**Felis catus ASL – Argininosuccinate lyase**

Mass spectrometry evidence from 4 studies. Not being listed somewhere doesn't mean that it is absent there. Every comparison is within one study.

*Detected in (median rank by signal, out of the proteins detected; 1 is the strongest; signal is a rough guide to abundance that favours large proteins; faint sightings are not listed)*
- renal cortex [rank 270 of 2600 (1 study)]
- blood serum [rank 230 of 1600 (1 study)]
- renal medulla [rank 340 of 2400 (1 study)]
- oocytes [rank 1100 of 3200 (1 study)]
- connective tissue [rank 1100 of 1800 (1 study)]